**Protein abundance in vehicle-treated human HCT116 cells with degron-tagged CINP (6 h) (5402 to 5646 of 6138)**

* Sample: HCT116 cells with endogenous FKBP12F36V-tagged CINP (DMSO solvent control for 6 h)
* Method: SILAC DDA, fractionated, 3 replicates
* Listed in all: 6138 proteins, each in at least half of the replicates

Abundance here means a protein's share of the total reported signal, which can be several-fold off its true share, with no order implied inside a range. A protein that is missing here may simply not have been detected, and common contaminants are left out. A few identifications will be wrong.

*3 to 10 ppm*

| gene | description |
| --- | --- |
| ABAT | 4-aminobutyrate aminotransferase, mitochondrial |
| ABCC5 | ATP-binding cassette sub-family C member 5 |
| AFTPH | Aftiphilin |
| AGPAT3 | 1-acyl-sn-glycerol-3-phosphate acyltransferase gamma |
| AKR1C3 | Aldo-keto reductase family 1 member C3 |
| AKT2 | RAC-beta serine/threonine-protein kinase |
| ALG3 | Dol-P-Man:Man(5)GlcNAc(2)-PP-Dol alpha-1,3-mannosyltransferase |
| AMDHD2 | N-acetylglucosamine-6-phosphate deacetylase |
| ANKIB1 | Ankyrin repeat and IBR domain-containing protein 1 |
| ANXA13 | Annexin A13 |
| AP1S3 | AP-1 complex subunit sigma-3 |
| ARHGEF11 | Rho guanine nucleotide exchange factor 11 |
| ARL15 | ADP-ribosylation factor-like protein 15 |
| ATG12 | Ubiquitin-like protein ATG12 |
| ATN1 | Atrophin-1 |
| ATP13A3 | Polyamine-transporting ATPase 13A3 |
| BCAR3 | Breast cancer anti-estrogen resistance protein 3 |
| BCAS3 | BCAS3 microtubule associated cell migration factor |
| BET1L | BET1-like protein |
| BLTP2 | Bridge-like lipid transfer protein family member 2 |
| BORCS6 | BLOC-1-related complex subunit 6 |
| BRIP1 | Fanconi anemia group J protein |
| BRMS1L | Breast cancer metastasis-suppressor 1-like protein |
| BSDC1 | BSD domain-containing protein 1 |
| BUB1 | Mitotic checkpoint serine/threonine-protein kinase BUB1 |
| C15orf39 | Uncharacterized protein C15orf39 |
| C15orf40 | UPF0235 protein C15orf40 |
| C1orf50 | Uncharacterized protein C1orf50 |
| C6orf89 | Bombesin receptor-activated protein C6orf89 |
| CAMLG | Guided entry of tail-anchored proteins factor CAMLG |
| CARHSP1 | Calcium-regulated heat-stable protein 1 |
| CASP2 | Caspase-2 |
| CCDC174 | Coiled-coil domain-containing protein 174 |
| CCDC88C | Protein Daple |
| CD40 | Tumor necrosis factor receptor superfamily member 5 |
| CDCA7L | Cell division cycle-associated 7-like protein |
| CEP192 | Centrosomal protein of 192 kDa |
| CEP95 | Centrosomal protein of 95 kDa |
| CHD3 | Chromodomain-helicase-DNA-binding protein 3 |
| CPLX1 | Complexin-1 |
| CRLF1 | Cytokine receptor-like factor 1 |
| CRTC1 | CREB-regulated transcription coactivator 1 |
| CYSTM1 | Cysteine-rich and transmembrane domain-containing protein 1 |
| DAB2IP | Disabled homolog 2-interacting protein |
| DAP | Death-associated protein 1 |
| DCP2 | m7GpppN-mRNA hydrolase |
| DLG3 | Disks large homolog 3 |
| DMXL2 | DmX-like protein 2 |
| DNAJC21 | DnaJ homolog subfamily C member 21 |
| DROSHA | Ribonuclease 3 |
| DTX2 | Probable E3 ubiquitin-protein ligase DTX2 |
| DUSP4 | Dual specificity protein phosphatase 4 |
| EAPP | E2F-associated phosphoprotein |
| EBAG9 | Receptor-binding cancer antigen expressed on SiSo cells |
| EDEM3 | ER degradation-enhancing alpha-mannosidase-like protein 3 |
| EEF1AKMT2 | EEF1A lysine methyltransferase 2 |
| EIF5A2 | Eukaryotic translation initiation factor 5A-2 |
| ELP5 | Elongator complex protein 5 |
| ENOSF1 | Mitochondrial enolase superfamily member 1 |
| EPB41L5 | Band 4.1-like protein 5 |
| FAM120B | Constitutive coactivator of peroxisome proliferator-activated receptor gamma |
| FAM171A2 | Protein FAM171A2 |
| FAM222B | Protein FAM222B |
| FANCB | Fanconi anemia group B protein |
| FARP2 | FERM, ARHGEF and pleckstrin domain-containing protein 2 |
| FASTKD3 | FAST kinase domain-containing protein 3, mitochondrial |
| FDX2 | Ferredoxin-2, mitochondrial |
| FHAD1 | Forkhead-associated domain-containing protein 1 |
| FKBP7 | Peptidyl-prolyl cis-trans isomerase FKBP7 |
| FOXJ3 | Forkhead box protein J3 |
| GEMIN8 | Gem-associated protein 8 |
| GGPS1 | Geranylgeranyl pyrophosphate synthase |
| GMEB2 | Glucocorticoid modulatory element-binding protein 2 |
| GNPTG | N-acetylglucosamine-1-phosphotransferase subunit gamma |
| GOLPH3L | Golgi phosphoprotein 3-like |
| HECTD3 | E3 ubiquitin-protein ligase HECTD3 |
| HEMK2 | Methyltransferase HEMK2 |
| HEXIM2 | Protein HEXIM2 |
| HGFAC | Hepatocyte growth factor activator serine protease |
| HMGXB4 | HMG domain-containing protein 4 |
| HSPB8 | Heat shock protein beta-8 |
| IMPA2 | Inositol monophosphatase 2 |
| IQGAP2 | Ras GTPase-activating-like protein IQGAP2 |
| IQSEC1 | IQ motif and SEC7 domain-containing protein 1 |
| IRS2 | Insulin receptor substrate 2 |
| ITPKC | Inositol-trisphosphate 3-kinase C |
| JADE3 | Protein Jade-3 |
| KATNA1 | Katanin p60 ATPase-containing subunit A1 |
| KCTD10 | BTB/POZ domain-containing adapter for CUL3-mediated RhoA degradation protein 3 |
| KEAP1 | Kelch-like ECH-associated protein 1 |
| LENG1 | Leukocyte receptor cluster member 1 |
| LIPA | Lysosomal acid lipase/cholesteryl ester hydrolase |
| LMCD1 | LIM and cysteine-rich domains protein 1 |
| LRRC41 | Leucine-rich repeat-containing protein 41 |
| LYRM2 | LYR motif-containing protein 2 |
| LYSMD2 | LysM and putative peptidoglycan-binding domain-containing protein 2 |
| LZTS2 | Leucine zipper putative tumor suppressor 2 |
| MAD2L1BP | MAD2L1-binding protein |
| MAP3K11 | Mitogen-activated protein kinase kinase kinase 11 |
| MAPRE2 | Microtubule-associated protein RP/EB family member 2 |
| MAU2 | MAU2 chromatid cohesion factor homolog |
| MCM10 | Protein MCM10 homolog |
| MCRS1 | Microspherule protein 1 |
| MIS12 | Protein MIS12 homolog |
| MKNK1 | MAP kinase-interacting serine/threonine-protein kinase 1 |
| MMAA | Methylmalonic aciduria type A protein, mitochondrial |
| MPP1 | 55 kDa erythrocyte membrane protein |
| MSL1 | Male-specific lethal 1 homolog |
| MT-ND5 | NADH-ubiquinone oxidoreductase chain 5 |
| MTARC2 | Mitochondrial amidoxime reducing component 2 |
| MTG1 | Mitochondrial ribosome-associated GTPase 1 |
| MTRR | Methionine synthase reductase |
| MUL1 | Mitochondrial ubiquitin ligase activator of NFKB 1 |
| MYL6B | Myosin light chain 6B |
| MZT2A | Mitotic-spindle organizing protein 2A |
| NAA16 | N-alpha-acetyltransferase 16, NatA auxiliary subunit |
| NDUFA11 | NADH dehydrogenase [ubiquinone] 1 alpha subcomplex subunit 11 |
| NEK7 | Serine/threonine-protein kinase Nek7 |
| NFIX | Nuclear factor 1 X-type |
| NIBAN1 | Protein Niban 1 |
| NMT2 | Glycylpeptide N-tetradecanoyltransferase 2 |
| NRDE2 | Nuclear exosome regulator NRDE2 |
| NUDT8 | Mitochondrial coenzyme A diphosphatase NUDT8 |
| ONECUT3 | One cut domain family member 3 |
| OTULIN | Ubiquitin thioesterase otulin |
| OXR1 | Oxidation resistance protein 1 |
| PALS1 | Protein PALS1 |
| PANK2 | Pantothenate kinase 2, mitochondrial |
| PAQR7 | Membrane progestin receptor alpha |
| PASK | PAS domain-containing serine/threonine-protein kinase |
| PCMTD1 | Protein-L-isoaspartate O-methyltransferase domain-containing protein 1 |
| PCTP | Phosphatidylcholine transfer protein |
| PDK1 | [Pyruvate dehydrogenase (acetyl-transferring)] kinase isozyme 1, mitochondrial |
| PDSS1 | All trans-polyprenyl-diphosphate synthase PDSS1 |
| PEX1 | Peroxisomal ATPase PEX1 |
| PHAF1 | Phagosome assembly factor 1 |
| PHF12 | PHD finger protein 12 |
| PIAS2 | E3 SUMO-protein ligase PIAS2 |
| PLAU | Urokinase-type plasminogen activator |
| PLCL2 | Inactive phospholipase C-like protein 2 |
| PLEKHA7 | Pleckstrin homology domain-containing family A member 7 |
| PNPLA8 | Calcium-independent phospholipase A2-gamma |
| PRKAG1 | 5'-AMP-activated protein kinase subunit gamma-1 |
| PRKG1 | cGMP-dependent protein kinase 1 |
| PRNP | Major prion protein |
| PRODH | Proline dehydrogenase 1, mitochondrial |
| PTDSS1 | Phosphatidylserine synthase 1 |
| PTGR3 | Prostaglandin reductase 3 |
| PUS3 | tRNA pseudouridine(38/39) synthase |
| PXMP2 | Peroxisomal membrane protein 2 |
| R3HDM1 | R3H domain-containing protein 1 |
| RAB22A | Ras-related protein Rab-22A |
| RAB33B | Ras-related protein Rab-33B |
| RAD51C | DNA repair protein RAD51 homolog 3 |
| RALGAPA1 | Ral GTPase-activating protein subunit alpha-1 |
| RANGRF | Ran guanine nucleotide release factor |
| RAP1GAP | Rap1 GTPase-activating protein 1 |
| RAPH1 | Ras-associated and pleckstrin homology domains-containing protein 1 |
| RBCK1 | RanBP-type and C3HC4-type zinc finger-containing protein 1 |
| RBMS2 | RNA-binding motif, single-stranded-interacting protein 2 |
| RHOD | Rho-related GTP-binding protein RhoD |
| RIGI | Antiviral innate immune response receptor RIG-I |
| RINL | Ras and Rab interactor-like protein |
| RLF | Zinc finger protein Rlf |
| RMI1 | RecQ-mediated genome instability protein 1 |
| RNF41 | E3 ubiquitin-protein ligase NRDP1 |
| ROBO3 | Roundabout homolog 3 |
| RPUSD1 | RNA pseudouridylate synthase domain-containing protein 1 |
| RUNX1 | Runt-related transcription factor 1 |
| SAMD4A | Protein Smaug homolog 1 |
| SAMD9 | Sterile alpha motif domain-containing protein 9 |
| SELENOF | Selenoprotein F |
| SELENOO | Protein adenylyltransferase SelO, mitochondrial |
| SFT2D2 | Vesicle transport protein SFT2B |
| SFXN2 | Sideroflexin-2 |
| SH2D5 | SH2 domain-containing protein 5 |
| SHFL | Shiftless antiviral inhibitor of ribosomal frameshifting protein |
| SIRT7 | NAD-dependent protein deacetylase sirtuin-7 |
| SKA1 | SKA complex subunit 1 |
| SLC17A5 | Sialin |
| SLC1A4 | Neutral amino acid transporter A |
| SLC27A6 | Long-chain fatty acid transport protein 6 |
| SLC30A6 | Zinc transporter 6 |
| SMAD3 | Mothers against decapentaplegic homolog 3 |
| SMARCAL1 | SWI/SNF-related matrix-associated actin-dependent regulator of chromatin subfamily A-like protein 1 |
| SOS1 | Son of sevenless homolog 1 |
| SP2 | Transcription factor Sp2 |
| SPATA20 | Spermatogenesis-associated protein 20 |
| SPG21 | Maspardin |
| SPNS1 | Protein spinster homolog 1 |
| SPPL2A | Signal peptide peptidase-like 2A |
| STARD10 | START domain-containing protein 10 |
| STK11IP | Serine/threonine-protein kinase 11-interacting protein |
| STK38 | Serine/threonine-protein kinase 38 |
| SUPT20H | Transcription factor SPT20 homolog |
| SYVN1 | E3 ubiquitin-protein ligase synoviolin |
| TAF3 | Transcription initiation factor TFIID subunit 3 |
| TAOK3 | Serine/threonine-protein kinase TAO3 |
| TBP/TBPL2 | TATA-box-binding protein |
| TICAM1 | TIR domain-containing adapter molecule 1 |
| TIMM17B | Mitochondrial import inner membrane translocase subunit Tim17-B |
| TMCC3 | Transmembrane and coiled-coil domain protein 3 |
| TMEM128 | Transmembrane protein 128 |
| TMEM259 | Membralin |
| TMEM41A | Transmembrane protein 41A |
| TMEM50B | Transmembrane protein 50B |
| TMLHE | Trimethyllysine dioxygenase, mitochondrial |
| TMOD2 | Tropomodulin-2 |
| TNFSF9 | Tumor necrosis factor ligand superfamily member 9 |
| TPRKB | EKC/KEOPS complex subunit TPRKB |
| TRAF7 | E3 ubiquitin-protein ligase TRAF7 |
| TRAPPC10 | Trafficking protein particle complex subunit 10 |
| TRAPPC6B | Trafficking protein particle complex subunit 6B |
| TSR3 | 18S rRNA aminocarboxypropyltransferase |
| TTC13 | Tetratricopeptide repeat protein 13 |
| TTC21B | Tetratricopeptide repeat protein 21B |
| TTC39C | Tetratricopeptide repeat protein 39C |
| TTK | Dual specificity protein kinase TTK |
| UBOX5 | RING finger protein 37 |
| UBTD2 | Ubiquitin domain-containing protein 2 |
| URGCP | Up-regulator of cell proliferation |
| USF2 | Upstream stimulatory factor 2 |
| USP13 | Ubiquitin carboxyl-terminal hydrolase 13 |
| USP30 | Ubiquitin carboxyl-terminal hydrolase 30 |
| VPS53 | Vacuolar protein sorting-associated protein 53 homolog |
| VPS72 | Vacuolar protein sorting-associated protein 72 homolog |
| VRK3 | Serine/threonine-protein kinase VRK3 |
| WDR13 | WD repeat-containing protein 13 |
| WDR47 | WD repeat-containing protein 47 |
| WDSUB1 | WD repeat, SAM and U-box domain-containing protein 1 |
| WIPF3 | WAS/WASL-interacting protein family member 3 |
| YIPF2 | Protein YIPF2 |
| ZBTB11 | Zinc finger and BTB domain-containing protein 11 |
| ZBTB48 | Zinc finger and BTB domain-containing protein 48 |
| ZBTB9 | Zinc finger and BTB domain-containing protein 9 |
| ZC3H3 | Zinc finger CCCH domain-containing protein 3 |
| ZFY/ZFX | Zinc finger Y-chromosomal protein |
| ZFYVE9 | Zinc finger FYVE domain-containing protein 9 |
| ZNF214 | Zinc finger protein 214 |
| ZNF317 | Zinc finger protein 317 |
| ZNF48 | Zinc finger protein 48 |
| ZNF696 | Zinc finger protein 696 |
| ZNF8 | Zinc finger protein 8 |
| ZWINT | Outer kinetochore KNL1 complex subunit ZWINT |
| ZZEF1 | Zinc finger ZZ-type and EF-hand domain-containing protein 1 |